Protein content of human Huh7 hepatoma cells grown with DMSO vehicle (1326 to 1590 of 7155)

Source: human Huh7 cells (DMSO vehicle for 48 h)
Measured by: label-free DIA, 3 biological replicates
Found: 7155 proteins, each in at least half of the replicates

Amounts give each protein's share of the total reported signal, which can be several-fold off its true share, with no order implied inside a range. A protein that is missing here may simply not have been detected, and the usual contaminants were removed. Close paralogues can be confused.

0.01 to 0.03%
Costars family protein ABRACL (ABRACL)
Aconitate hydratase, mitochondrial (ACO2)
Acyl-coenzyme A thioesterase 9, mitochondrial (ACOT9)
Long-chain-fatty-acid--CoA ligase 4 (ACSL4)
Alkyldihydroxyacetonephosphate synthase, peroxisomal (AGPS)
Cytosolic carboxypeptidase 1 (AGTPBP1)
Aldo-keto reductase family 1 member A1 (AKR1A1)
Aldo-keto reductase family 1 member B1 (AKR1B1)
Aflatoxin B1 aldehyde reductase member 2 (AKR7A2)
Nucleic acid dioxygenase ALKBH1 (ALKBH1)
Ankyrin repeat and LEM domain-containing protein 2 (ANKLE2)
Annexin A7 (ANXA7)
AT-rich interactive domain-containing protein 1A (ARID1A)
ADP-ribosylation factor-like protein 3 (ARL3)
Actin-related protein 2/3 complex subunit 5 (ARPC5)
Actin-related protein 2/3 complex subunit 5-like protein (ARPC5L)
cAMP-regulated phosphoprotein 19 (ARPP19)
Histone chaperone ASF1A (ASF1A)
ATPase family AAA domain-containing protein 3A (ATAD3A)
ATP synthase F(0) complex subunit j, mitochondrial (ATP5MJ)
V-type proton ATPase subunit d 1 (ATP6V0D1)
Ataxin-10 (ATXN10)
BAR/IMD domain-containing adapter protein 2 (BAIAP2)
Ribosome biogenesis protein BMS1 homolog (BMS1)
Transcription factor BTF3 homolog 4 (BTF3L4)
eIF5-mimic protein 1 (BZW2)
UPF0690 protein C1orf52 (C1orf52)
F-actin-capping protein subunit alpha-2 (CAPZA2)
Calpastatin (CAST)
Coiled-coil domain-containing protein 86 (CCDC86)
Membrane cofactor protein (CD46)
Cyclin-dependent kinase 4 (CDK4)
CDK5 regulatory subunit-associated protein 3 (CDK5RAP3)
Centromere protein V (CENPV)
Chromodomain-helicase-DNA-binding protein 4 (CHD4)
Chromatin target of PRMT1 protein (CHTOP)
Clathrin light chain B (CLTB)
Carboxymethylenebutenolidase homolog (CMBL)
Protein canopy homolog 2 (CNPY2)
Procollagen galactosyltransferase 1 (COLGALT1)
Catechol O-methyltransferase (COMT)
COP9 signalosome complex subunit 8 (COPS8)
Coronin-1B (CORO1B)
Cytochrome c oxidase subunit 7C, mitochondrial (COX7C)
Copine-1 (CPNE1)
Dipeptidyl peptidase 1 (CTSC)
DAZ-associated protein 1 (DAZAP1)
Discoidin, CUB and LCCL domain-containing protein 2 (DCBLD2)
Probable ATP-dependent RNA helicase DDX27 (DDX27)
Death-inducer obliterator 1 (DIDO1)
H/ACA ribonucleoprotein complex subunit DKC1 (DKC1)
DnaJ homolog subfamily A member 1 (DNAJA1)
Aspartyl aminopeptidase (DNPEP)
Dipeptidyl peptidase 3 (DPP3)
Protein Dr1 (DR1)
Thymidylate kinase (DTYMK)
Delta(3,5)-Delta(2,4)-dienoyl-CoA isomerase, mitochondrial (ECH1)
EH domain-containing protein 4 (EHD4)
Translation initiation factor eIF2B subunit alpha (EIF2B1)
Eukaryotic translation initiation factor 3 subunit J (EIF3J)
Eukaryotic translation initiation factor 3 subunit M (EIF3M)
Eukaryotic translation initiation factor 5 (EIF5)
Endoplasmic reticulum membrane protein complex subunit 7 (EMC7)
Gamma-enolase (ENO2)
Protein 4.1 (EPB41)
Epidermal growth factor receptor kinase substrate 8-like protein 2 (EPS8L2)
Endoplasmic reticulum aminopeptidase 1 (ERAP1)
Persulfide dioxygenase ETHE1, mitochondrial (ETHE1)
Exosome complex component RRP43 (EXOSC8)
Constitutive coactivator of PPAR-gamma-like protein 1 (FAM120A)
Protein FAM136A (FAM136A)
F-box only protein 38 (FBXO38)
Peptidyl-prolyl cis-trans isomerase FKBP9 (FKBP9)
Flotillin-2 (FLOT2)
FAD-dependent oxidoreductase domain-containing protein 1 (FOXRED1)
Grancalcin (GCA)
Glutamine--fructose-6-phosphate aminotransferase [isomerizing] 1 (GFPT1)
Gamma-glutamyl hydrolase (GGH)
GH3 domain-containing protein (GHDC)
PDZ domain-containing protein GIPC1 (GIPC1)
Glutaredoxin-3 (GLRX3)
Guanine nucleotide-binding protein subunit alpha-13 (GNA13)
N-acetylglucosamine-6-sulfatase (GNS)
Golgin subfamily A member 3 (GOLGA3)
Protein GOLM2 (GOLM2)
Glutamate-rich WD repeat-containing protein 1 (GRWD1)
Eukaryotic peptide chain release factor GTP-binding subunit ERF3A (GSPT1)
Eukaryotic peptide chain release factor GTP-binding subunit ERF3B (GSPT2)
Glutathione synthetase (GSS)
General transcription factor IIF subunit 2 (GTF2F2)
Glycogenin-1 (GYG1)
Histone deacetylase 2 (HDAC2)
HEAT repeat-containing protein 1 (HEATR1)
Protein HEXIM1 (HEXIM1)
High mobility group protein HMGI-C (HMGA2)
Non-histone chromosomal protein HMG-14 (HMGN1)
Heterogeneous nuclear ribonucleoprotein H2 (HNRNPH2)
Very-long-chain 3-oxoacyl-CoA reductase (HSD17B12)
17S U2 SnRNP complex component HTATSF1 (HTATSF1)
Isoleucine--tRNA ligase, mitochondrial (IARS2)
Protein Red (IK)
Integrin alpha-6 (ITGA6)
Kinesin-1 heavy chain (KIF5B)
Kinesin light chain 2 (KLC2)
Kinectin (KTN1)
Laminin subunit beta-3 (LAMB3)
Ragulator complex protein LAMTOR4 (LAMTOR4)
Leucine-rich repeat-containing protein 47 (LRRC47)
Cation-dependent mannose-6-phosphate receptor (M6PR)
Protein maelstrom homolog (MAEL)
Dolichyl-diphosphooligosaccharide--protein glycosyltransferase subunit MAGT1 (MAGT1)
Microtubule-associated protein tau (MAPT)
Myristoylated alanine-rich C-kinase substrate (MARCKS)
Methionine adenosyltransferase 2 subunit beta (MAT2B)
Mitochondrial antiviral-signaling protein (MAVS)
NADP-dependent malic enzyme (ME1)
7SK snRNA methylphosphate capping enzyme (MEPCE)
Microsomal glutathione S-transferase 1 (MGST1)
MOB kinase activator 1A (MOB1A)
Methylthioribose-1-phosphate isomerase (MRI1)
Large ribosomal subunit protein bL17m (MRPL17)
Large ribosomal subunit protein bL21m (MRPL21)
Large ribosomal subunit protein bL34m (MRPL34)
Small ribosomal subunit protein uS11m (MRPS11)
Small ribosomal subunit protein uS15m (MRPS15)
Small ribosomal subunit protein bS16m (MRPS16)
Small ribosomal subunit protein mS27 (MRPS27)
Small ribosomal subunit protein mS31 (MRPS31)
Metastasis-associated protein MTA1 (MTA1)
Mitochondrial carrier homolog 2 (MTCH2)
Poly(A) RNA polymerase, mitochondrial (MTPAP)
Mucin-19 (MUC19)
Major vault protein (MVP)
Unconventional myosin-Ib (MYO1B)
NEDD4-binding protein 1 (N4BP1)
N-alpha-acetyltransferase 10 (NAA10)
NEDD8-activating enzyme E1 regulatory subunit (NAE1)
NADH dehydrogenase [ubiquinone] 1 alpha subcomplex subunit 10, mitochondrial (NDUFA10)
NADH dehydrogenase [ubiquinone] 1 alpha subcomplex assembly factor 2 (NDUFAF2)
NADH dehydrogenase [ubiquinone] 1 beta subcomplex subunit 3 (NDUFB3)
NADH dehydrogenase [ubiquinone] 1 beta subcomplex subunit 7 (NDUFB7)
NADH dehydrogenase [ubiquinone] iron-sulfur protein 2, mitochondrial (NDUFS2)
NADH dehydrogenase [ubiquinone] iron-sulfur protein 4, mitochondrial (NDUFS4)
NADH dehydrogenase [ubiquinone] iron-sulfur protein 5 (NDUFS5)
NADH dehydrogenase [ubiquinone] iron-sulfur protein 8, mitochondrial (NDUFS8)
NADH dehydrogenase [ubiquinone] flavoprotein 1, mitochondrial (NDUFV1)
NFU1 iron-sulfur cluster scaffold homolog, mitochondrial (NFU1)
Glycylpeptide N-tetradecanoyltransferase 1 (NMT1)
U3 small nucleolar RNA-associated protein NOL7 (NOL7)
NSFL1 cofactor p47 (NSFL1C)
5'-nucleotidase (NT5E)
Nuclear pore complex protein Nup107 (NUP107)
Nucleoporin Nup37 (NUP37)
Protein O-GlcNAcase (OGA)
Oxysterol-binding protein-related protein 8 (OSBPL8)
Prolyl 4-hydroxylase subunit alpha-1 (P4HA1)
Protein RRP5 homolog (PDCD11)
Pyruvate dehydrogenase E1 component subunit beta, mitochondrial (PDHB)
Pyruvate dehydrogenase protein X component, mitochondrial (PDHX)
Prefoldin subunit 6 (PFDN6)
ATP-dependent 6-phosphofructokinase, muscle type (PFKM)
Polyhomeotic-like protein 2 (PHC2)
RNA-binding protein PNO1 (PNO1)
Polyribonucleotide nucleotidyltransferase 1, mitochondrial (PNPT1)
Podocalyxin (PODXL)
DNA polymerase delta subunit 2 (POLD2)
DNA polymerase epsilon subunit 3 (POLE3)
DNA-directed RNA polymerase II subunit RPB2 (POLR2B)
DNA-directed RNA polymerase II subunit RPB3 (POLR2C)
Liprin-beta-1 (PPFIBP1)
Peptidyl-prolyl cis-trans isomerase D (PPID)
Protein phosphatase 3 catalytic subunit alpha (PPP3CA)
Serine/threonine-protein phosphatase 5 (PPP5C)
cAMP-dependent protein kinase catalytic subunit alpha (PRKACA)
Protein kinase C delta type (PRKCD)
U4/U6 small nuclear ribonucleoprotein Prp31 (PRPF31)
Ribose-phosphate pyrophosphokinase 1 (PRPS1)
Protein PRRC2C (PRRC2C)
26S proteasome non-ATPase regulatory subunit 5 (PSMD5)
Proteasome activator complex subunit 3 (PSME3)
Ras-related protein Rab-18 (RAB18)
Ras-related protein Rab-21 (RAB21)
Ras-related protein Ral-B (RALB)
Ras-related protein Rap-1b-like protein (RAP1BL)
Ribonucleoprotein PTB-binding 1 (RAVER1)
Splicing factor 45 (RBM17)
RNA-binding protein 26 (RBM26)
RNA-binding protein 28 (RBM28)
Reticulocalbin-2 (RCN2)
Radixin (RDX)
Rho-related GTP-binding protein RhoC (RHOC)
Ras and Rab interactor 1 (RIN1)
E3 ubiquitin-protein ligase RNF126 (RNF126)
Ribonuclease P protein subunit p30 (RPP30)
Ras-related protein R-Ras (RRAS)
Ribonucleoside-diphosphate reductase large subunit (RRM1)
RRP12-like protein (RRP12)
Reticulon-3 (RTN3)
SAP30-binding protein (SAP30BP)
Spliceosome associated factor 3, U4/U6 recycling protein (SART3)
Splicing factor, arginine/serine-rich 19 (SCAF1)
Secretory carrier-associated membrane protein 1 (SCAMP1)
Sec1 family domain-containing protein 1 (SCFD1)
Protein SCO1 homolog, mitochondrial (SCO1)
Succinate dehydrogenase [ubiquinone] iron-sulfur subunit, mitochondrial (SDHB)
Protein SEC13 homolog (SEC13)
Septin-11 (SEPTIN11)
Splicing factor 3A subunit 2 (SF3A2)
Small glutamine-rich tetratricopeptide repeat-containing protein alpha (SGTA)
SH3 domain-binding glutamic acid-rich-like protein 3 (SH3BGRL3)
Endophilin-A2 (SH3GL1)
Shootin-1 (SHTN1)
Superkiller complex protein 8 (SKIC8)
Solute carrier family 12 member 2 (SLC12A2)
Mitochondrial adenyl nucleotide antiporter SLC25A24 (SLC25A24)
SAFB-like transcription modulator (SLTM)
Survival motor neuron protein (SMN1)
Sorting nexin-5 (SNX5)
Superoxide dismutase [Mn], mitochondrial (SOD2)
Signal peptidase complex subunit 3 (SPCS3)
Sepiapterin reductase (SPR)
Spermidine synthase (SRM)
Signal transducer and activator of transcription 1-alpha/beta (STAT1)
Succinate--CoA ligase [ADP-forming] subunit beta, mitochondrial (SUCLA2)
Succinate--CoA ligase [GDP-forming] subunit beta, mitochondrial (SUCLG2)
Surfeit locus protein 6 (SURF6)
Transcription initiation factor TFIID subunit 5 (TAF5)
Tapasin (TAPBP)
Transcription factor 7 (TCF7)
AP-4 complex accessory subunit Tepsin (TEPSIN)
Protein-glutamine gamma-glutamyltransferase 2 (TGM2)
Thimet oligopeptidase (THOP1)
Mitochondrial import inner membrane translocase subunit TIM44 (TIMM44)
Mitochondrial import inner membrane translocase subunit Tim9 (TIMM9)
Thymidine kinase, cytosolic (TK1)
Transmembrane 9 superfamily member 4 (TM9SF4)
Calcium load-activated calcium channel (TMCO1)
TATA element modulatory factor (TMF1)
Transportin-1 (TNPO1)
Mitochondrial import receptor subunit TOM34 (TOMM34)
Torsin-1A-interacting protein 1 (TOR1AIP1)
Tumor protein D52 (TPD52)
Translocating chain-associated membrane protein 1 (TRAM1)
tRNA methyltransferase 10 homolog C (TRMT10C)
Elongation factor Ts, mitochondrial (TSFM)
Tubulin--tyrosine ligase-like protein 12 (TTLL12)
Tubulin alpha chain-like 3 (TUBAL3)
Thymidylate synthase (TYMS)
Ubiquitin-associated protein 2-like (UBAP2L)
Ubiquitin-conjugating enzyme E2 A (UBE2A)
Ubiquitin-conjugating enzyme E2 Z (UBE2Z)
Ubiquitin domain-containing protein UBFD1 (UBFD1)
UBX domain-containing protein 1 (UBXN1)
E3 UFM1-protein ligase 1 (UFL1)
Uroporphyrinogen decarboxylase (UROD)
General vesicular transport factor p115 (USO1)
Ubiquitin carboxyl-terminal hydrolase 7 (USP7)
Vesicle-associated membrane protein-associated protein B/C (VAPB)
Vacuolar protein sorting-associated protein 35 (VPS35)
Visinin-like protein 1 (VSNL1)
WD repeat-containing protein 36 (WDR36)
WD repeat-containing protein 46 (WDR46)
Xaa-Pro aminopeptidase 3 (XPNPEP3)
Tyrosine-protein kinase Yes (YES1)
mRNA decay activator protein ZFP36L2 (ZFP36L2)